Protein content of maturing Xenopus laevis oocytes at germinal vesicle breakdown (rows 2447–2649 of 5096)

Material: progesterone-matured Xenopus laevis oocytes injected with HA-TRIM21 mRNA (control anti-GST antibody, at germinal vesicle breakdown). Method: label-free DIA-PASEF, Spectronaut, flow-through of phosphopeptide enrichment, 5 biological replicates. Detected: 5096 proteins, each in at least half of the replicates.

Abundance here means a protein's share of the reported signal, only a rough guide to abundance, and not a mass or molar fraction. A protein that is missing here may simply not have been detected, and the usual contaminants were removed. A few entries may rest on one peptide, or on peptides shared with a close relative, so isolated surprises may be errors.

| Gene | Description | Abundance (ppm) | Detected in |
| --- | --- | --- | --- |
| XB5764007.L | LOC100036796 protein | 37 | 5/5 |
| sh3gl1.S | Endophilin-A2 | 37 | 5/5 |
| rbp4.L | Lipocalin/cytosolic fatty-acid binding domain-containing protein | 37 | 5/5 |
| Pabpn1l-a | Embryonic polyadenylate-binding protein 2-A | 37 | 5/5 |
| XELAEV_18005883mg | Dynactin subunit 6 | 37 | 5/5 |
| c5.L | Complement C5 isoform X3 | 37 | 5/5 |
| manf.L | Mesencephalic astrocyte-derived neurotrophic factor | 37 | 5/5 |
| baz1a.L | Bromodomain adjacent to zinc finger domain protein 1A isoform X1 | 37 | 5/5 |
| gltp-a | Glycolipid transfer protein A | 37 | 5/5 |
| arpc2-b | Actin-related protein 2/3 complex subunit 2-B | 37 | 5/5 |
| gpx1.S | Glutathione peroxidase | 37 | 5/5 |
| LOC108705322 | Titin | 37 | 5/5 |
| tmpo.L | Thymopoietin L homeolog isoform X2 | 37 | 5/5 |
| hdac1-b | Probable histone deacetylase 1-B | 37 | 5/5 |
| oxsr1.L | Serine/threonine-protein kinase OSR1 | 37 | 5/5 |
| abracl | Costars family protein ABRACL | 37 | 5/5 |
| trappc3.S | Trafficking protein particle complex subunit | 37 | 5/5 |
| rnf13.L | RING-type E3 ubiquitin transferase | 37 | 5/5 |
| armt1 | Damage-control phosphatase ARMT1 | 37 | 5/5 |
| gfm1 | Elongation factor G, mitochondrial | 37 | 5/5 |
| cars2 | Probable cysteine--tRNA ligase, mitochondrial | 37 | 5/5 |
| lyplal1.L | palmitoyl-protein hydrolase | 36 | 5/5 |
| nucb1.L | Nucleobindin-1 | 36 | 5/5 |
| XELAEV_18021625mg | DNA (cytosine-5)-methyltransferase | 36 | 5/5 |
| XELAEV_18014175mg | Bleomycin hydrolase | 36 | 5/5 |
| trap1.L | Heat shock protein 75 kDa, mitochondrial | 36 | 5/5 |
| hnrnpr.S | Heterogeneous nuclear ribonucleoprotein R isoform X2 | 36 | 5/5 |
| sec31b.L | SEC31 homolog B, COPII coat complex component L homeolog isoform X1 | 36 | 5/5 |
| sec23b.L | Protein transport protein SEC23 | 36 | 5/5 |
| rab4b.S | Ras-related protein Rab-4 | 36 | 5/5 |
| cope.L | Coatomer subunit epsilon | 36 | 5/5 |
| ddx23.S | RNA helicase | 36 | 5/5 |
| thoc5-a | THO complex subunit 5 homolog A | 36 | 5/5 |
| exosc3.L | Ribosomal RNA-processing protein 40 | 36 | 5/5 |
| aarsd1-a | Alanyl-tRNA editing protein Aarsd1-A | 36 | 3/5 |
| tdrd6.L | Tudor domain-containing 6-like isoform X1 | 36 | 5/5 |
| golga2.S | Golgin A2 S homeolog isoform X3 | 36 | 5/5 |
| nemf.L | Nuclear export Mediator factor NEMF | 36 | 5/5 |
| scrn2.S | Secernin-2 | 36 | 5/5 |
| XELAEV_18014684mg | Serine/threonine-protein kinase 38 | 36 | 5/5 |
| srr.L | L-serine ammonia-lyase | 36 | 5/5 |
| klc4.S | Kinesin light chain | 36 | 5/5 |
| prtfdc1 | Phosphoribosyltransferase domain-containing protein 1 | 36 | 5/5 |
| sucla2.S | Succinate--CoA ligase | 36 | 5/5 |
| rfc5.L | AAA+ ATPase domain-containing protein | 36 | 5/5 |
| ndufa2.L | NADH dehydrogenase [ubiquinone] 1 alpha subcomplex subunit 2 | 36 | 5/5 |
| lamtor4.S | Ragulator complex protein LAMTOR4 | 36 | 5/5 |
| dnajb1.L | DnaJ homolog subfamily B member 1 | 36 | 5/5 |
| XELAEV_18046555mg | Small nuclear ribonucleoprotein-associated protein | 36 | 5/5 |
| mrpl14.L | Large ribosomal subunit protein uL14m | 36 | 5/5 |
| stk26.L | non-specific serine/threonine protein kinase | 36 | 5/5 |
| rpusd1.L | RNA pseudouridylate synthase domain-containing protein 1 isoform X2 | 36 | 5/5 |
| mrps6.S | Small ribosomal subunit protein bS6m | 36 | 5/5 |
| tarbp2 | RISC-loading complex subunit tarbp2 | 36 | 5/5 |
| XELAEV_18045888mg | IF rod domain-containing protein | 35 | 5/5 |
| ccdc93 | Coiled-coil domain-containing protein 93 | 35 | 5/5 |
| gcat.L | 2-amino-3-ketobutyrate coenzyme A ligase, mitochondrial | 35 | 5/5 |
| ccdc124-b | Coiled-coil domain-containing protein 124-B | 35 | 5/5 |
| cul9.L | RBR-type E3 ubiquitin transferase | 35 | 5/5 |
| scfd1.L | Sec1 family domain containing 1 L homeolog isoform X1 | 35 | 5/5 |
| ppp3ca.L | Serine/threonine-protein phosphatase | 35 | 5/5 |
| XELAEV_18042100mg | ENTH domain-containing protein | 35 | 5/5 |
| XELAEV_18015325mg | BSD domain-containing protein | 35 | 5/5 |
| ppm1b.S | protein-serine/threonine phosphatase | 35 | 5/5 |
| wdr91.L | WD repeat-containing protein 91 | 35 | 5/5 |
| cpsf2 | Cleavage and polyadenylation specificity factor subunit 2 | 35 | 5/5 |
| fdx2.S | Ferredoxin-2, mitochondrial | 35 | 5/5 |
| XELAEV_18026607mg | Sorting nexin | 35 | 5/5 |
| XELAEV_18031304mg | Thioredoxin domain-containing protein | 35 | 5/5 |
| rabl2b.S | Rab-like protein 2B | 35 | 5/5 |
| LOC108712908 | EKC/KEOPS complex subunit LAGE3 | 35 | 5/5 |
| ciao3.S | Nuclear prelamin A recognition factor-like protein | 35 | 5/5 |
| atp5f1b.L | ATP synthase subunit beta | 35 | 5/5 |
| acot2.S | Acyl-CoA thioesterase 2 S homeolog | 35 | 5/5 |
| tyrp1.L | 5,6-dihydroxyindole-2-carboxylic acid oxidase | 35 | 5/5 |
| XELAEV_18011474mg | ATP synthase subunit O, mitochondrial | 35 | 5/5 |
| XB5727280.S | Uncharacterized protein | 35 | 5/5 |
| XELAEV_18045923mg | Migration and invasion enhancer 1 | 35 | 5/5 |
| XELAEV_18030721mg | Cullin family profile domain-containing protein | 35 | 5/5 |
| Bag6-b | Large proline-rich protein bag6-B | 35 | 5/5 |
| XELAEV_18030835mg | Glycylpeptide N-tetradecanoyltransferase | 35 | 5/5 |
| LOC108709722 | Cytochrome c oxidase assembly factor 5 | 35 | 5/5 |
| XELAEV_18040507mg | PWWP domain-containing protein | 35 | 5/5 |
| atp6v1a.S | H(+)-transporting two-sector ATPase | 35 | 5/5 |
| XELAEV_18025275mg | Thioredoxin domain-containing protein 12 | 35 | 5/5 |
| upf3b.L | Regulator of nonsense transcripts 3B | 35 | 5/5 |
| coq9.S | Ubiquinone biosynthesis protein | 35 | 5/5 |
| eea1.S | Early endosome antigen 1 isoform X1 | 35 | 5/5 |
| timeless.S | protein timeless homolog isoform X1 | 35 | 5/5 |
| chrac1.S | Chromatin accessibility complex protein 1 | 35 | 5/5 |
| llgl1.L | Lethal giant larvae isoform X1 | 35 | 5/5 |
| g3bp1.L | GTPase activating protein (SH3 domain) binding protein 1 L homeolog isoform X1 | 35 | 5/5 |
| lsm12.L | Protein LSM12 homolog | 35 | 5/5 |
| ppp3r1.L | Calcineurin subunit B type 1 | 35 | 5/5 |
| LOC108715140 | Nucleolar protein 10 | 34 | 5/5 |
| parp9.L | Poly(ADP-ribose) polymerase family member 9 L homeolog isoform X1 | 34 | 4/5 |
| LOC121397877 | Uncharacterized protein LOC121397877 | 34 | 5/5 |
| commd7.S | COMM domain-containing protein 7 isoform X1 | 34 | 5/5 |
| ilrun.S | Protein ILRUN | 34 | 5/5 |
| ethe1.S | Persulfide dioxygenase ETHE1, mitochondrial | 34 | 5/5 |
| ctps1-b | CTP synthase 1-B | 34 | 5/5 |
| pdpr.L | Pyruvate dehydrogenase phosphatase regulatory subunit, mitochondrial | 34 | 5/5 |
| mrpl13.S | 39S ribosomal protein L13, mitochondrial | 34 | 5/5 |
| smyd5 | Protein-lysine N-trimethyltransferase SMYD5 | 34 | 5/5 |
| cdc34.S | Ubiquitin-conjugating enzyme E2 R1 | 34 | 5/5 |
| bin1.S | Bridging integrator 1 S homeolog isoform X8 | 34 | 5/5 |
| exosc6.L | Exosome complex component MTR3 | 34 | 5/5 |
| znf207 | BUB3-interacting and GLEBS motif-containing protein ZNF207 | 34 | 5/5 |
| ska2.L | Spindle and kinetochore-associated protein 2 | 34 | 5/5 |
| tpp2.L | Tripeptidyl-peptidase 2 | 34 | 5/5 |
| chordc1 | Cysteine and histidine-rich domain-containing protein 1 | 34 | 5/5 |
| rsl1d1.L | LOC100137646 protein | 34 | 5/5 |
| gpkow | G-patch domain and KOW motifs-containing protein | 34 | 5/5 |
| XELAEV_18030535mg | Coiled-coil domain-containing protein 12 | 34 | 5/5 |
| XELAEV_18036219mg | GB1/RHD3-type G domain-containing protein | 34 | 5/5 |
| rps6ka1.L | non-specific serine/threonine protein kinase | 34 | 5/5 |
| dpysl2.L | Dihydropyrimidinase-related protein 2 | 34 | 5/5 |
| anp32a.S | Acidic leucine-rich nuclear phosphoprotein 32 family member | 34 | 5/5 |
| nmral1.S | NmrA-like family domain-containing protein 1 | 34 | 5/5 |
| rab11a.S | Ras-related protein Rab-11A | 34 | 5/5 |
| c4h19orf12.S | Protein C19orf12 homolog isoform X1 | 34 | 5/5 |
| wasf2.S | Wiskott-Aldrich syndrome protein family member | 34 | 5/5 |
| qtrt2 | Queuine tRNA-ribosyltransferase accessory subunit 2 | 34 | 5/5 |
| XELAEV_18039986mg | Protein FAM98B | 34 | 5/5 |
| fubp1.S | Far upstream element binding protein 1 S homeolog isoform X3 | 34 | 5/5 |
| ccdc134.L | Coiled-coil domain-containing protein 134 | 34 | 5/5 |
| LOC108703681 | Guanosine-3',5'-bis(diphosphate) 3'-pyrophosphohydrolase MESH1 | 34 | 5/5 |
| XELAEV_18000200mg | Glyceraldehyde-3-phosphate dehydrogenase | 34 | 5/5 |
| fdxr.L | NADPH:adrenodoxin oxidoreductase, mitochondrial | 34 | 5/5 |
| dync1i2.S | Cytoplasmic dynein 1 intermediate chain 2 | 34 | 5/5 |
| mocs2.L | Molybdopterin synthase catalytic subunit isoform X2 | 34 | 5/5 |
| galk1.L | Galactokinase 1 L homeolog isoform X1 | 33 | 5/5 |
| hmgb1.L | HMG box domain-containing protein | 33 | 5/5 |
| atg3.L | Ubiquitin-like-conjugating enzyme ATG3 | 33 | 5/5 |
| aida-a | Axin interactor, dorsalization-associated protein A | 33 | 5/5 |
| bckdk.L | Protein-serine/threonine kinase | 33 | 5/5 |
| XELAEV_18025163mg | Anaphase-promoting complex subunit 4-like WD40 domain-containing protein | 33 | 5/5 |
| LOC108701025 | Zinc phosphodiesterase ELAC protein 2 | 33 | 5/5 |
| commd1.L | COMM domain-containing protein 1 | 33 | 5/5 |
| pdk1.L | Protein-serine/threonine kinase | 33 | 5/5 |
| gphn.L | Gephyrin L homeolog isoform X2 | 33 | 5/5 |
| ap3d1.S | AP-3 complex subunit delta-1 | 33 | 5/5 |
| mroh1.S | Maestro heat-like repeat-containing protein family member 1 isoform X1 | 33 | 5/5 |
| pin4.L | Peptidyl-prolyl cis-trans isomerase | 33 | 5/5 |
| LOC108717342 | AP-3 complex subunit sigma-1 isoform X1 | 33 | 5/5 |
| ktn1.L | Kinectin isoform X4 | 33 | 5/5 |
| rnmt | mRNA cap guanine-N(7) methyltransferase | 33 | 5/5 |
| dnaaf3 | Dynein axonemal assembly factor 3 | 33 | 5/5 |
| cdk1-b | Cyclin-dependent kinase 1-B | 33 | 5/5 |
| XELAEV_18033740mg | PDZ domain-containing protein | 33 | 5/5 |
| psmc3ip | Homologous-pairing protein 2 homolog | 33 | 5/5 |
| vars2.L | Valine--tRNA ligase, mitochondrial | 33 | 5/5 |
| copb1.S | Coatomer subunit beta | 33 | 5/5 |
| krt19.S | Keratin 19 S homeolog isoform X1 | 33 | 5/5 |
| XELAEV_18013345mg | Tetraspanin | 33 | 5/5 |
| nek1.L | non-specific serine/threonine protein kinase | 33 | 5/5 |
| mtr.L | Methionine synthase | 33 | 5/5 |
| XELAEV_18034087mg | Exosome component 4 | 33 | 5/5 |
| XELAEV_18041532mg | Alpha-MPP | 33 | 5/5 |
| rmdn1.S | Regulator of microtubule dynamics protein 1 | 33 | 5/5 |
| XELAEV_18016014mg | RRM domain-containing protein | 33 | 5/5 |
| vps50.L | Syndetin isoform X1 | 33 | 5/5 |
| commd3.S | COMM domain containing 3 S homeolog | 33 | 5/5 |
| phkb.S | Phosphorylase b kinase regulatory subunit | 33 | 5/5 |
| LOC108696029 | Alpha-2-macroglobulin-like protein 1 | 33 | 5/5 |
| commd2.L | COMM domain containing 2 L homeolog isoform X1 | 33 | 5/5 |
| bcl2l13.L | Bcl-2-like protein 13 | 33 | 5/5 |
| XELAEV_18011040mg | Golgi phosphoprotein 3 | 33 | 5/5 |
| abat.S | 4-aminobutyrate aminotransferase, mitochondrial | 33 | 5/5 |
| aaas.L | Aladin isoform X2 | 33 | 5/5 |
| LOC121393384 | Filamin-B-like | 33 | 5/5 |
| snx1.L | Sorting nexin-1 | 33 | 5/5 |
| htt.L | Huntingtin isoform X4 | 33 | 5/5 |
| mrps26.L | Small ribosomal subunit protein mS26 | 33 | 5/5 |
| XELAEV_18035805mg | Vesicle-associated membrane protein 3 | 33 | 5/5 |
| tial1.L | Nucleolysin TIAR isoform X1 | 33 | 5/5 |
| dad1 | Dolichyl-diphosphooligosaccharide--protein glycosyltransferase subunit dad1 | 33 | 5/5 |
| mapk8 | Mitogen-activated protein kinase 8 | 33 | 5/5 |
| XELAEV_18006686mg | Prostaglandin reductase 1 | 33 | 5/5 |
| bccip | Protein BCCIP homolog | 33 | 5/5 |
| timm44.S | Mitochondrial import inner membrane translocase subunit TIM44 | 32 | 5/5 |
| LOC121397014 | ATP synthase subunit epsilon, mitochondrial-like | 32 | 5/5 |
| erlin2-a | Erlin-2-A | 32 | 5/5 |
| grsf1.L | G-rich sequence factor 1 isoform X3 | 32 | 5/5 |
| vps18.S | Vacuolar protein sorting-associated protein 18 homolog | 32 | 5/5 |
| rbm22 | Pre-mRNA-splicing factor RBM22 | 32 | 5/5 |
| aven.L | Apoptosis, caspase activation inhibitor L homeolog | 32 | 5/5 |
| pycr3 | Pyrroline-5-carboxylate reductase 3 | 32 | 5/5 |
| XELAEV_18029108mg | 28S ribosomal protein S36, mitochondrial | 32 | 5/5 |
| ptpn1.S | Tyrosine-protein phosphatase non-receptor type | 32 | 5/5 |
| LOC121393038 | RNA helicase | 32 | 5/5 |
| LOC108712994 | Talin-2 isoform X2 | 32 | 5/5 |
| glb1.L | Beta-galactosidase | 32 | 5/5 |
| mrps15.L | Small ribosomal subunit protein uS15m | 32 | 5/5 |
| enpp7.S | Ectonucleotide pyrophosphatase/phosphodiesterase family member 7 isoform X2 | 32 | 5/5 |
| cox5a.L | Cytochrome c oxidase subunit 5A, mitochondrial | 32 | 5/5 |
| mrps35.L | Small ribosomal subunit protein mS35 mitochondrial conserved domain-containing protein | 32 | 5/5 |
| pofut2.L | GDP-fucose protein O-fucosyltransferase 2 | 32 | 5/5 |
| baz1a.S | Bromodomain adjacent to Zinc finger domain protein 1A | 32 | 5/5 |
| atp6v1g1.S | V-type proton ATPase subunit G | 32 | 5/5 |
| sas6 | Spindle assembly abnormal protein 6 homolog | 32 | 5/5 |
| dctn5.L | Dynactin subunit 5 | 32 | 5/5 |
| naglu.L | Alpha-N-acetylglucosaminidase | 32 | 5/5 |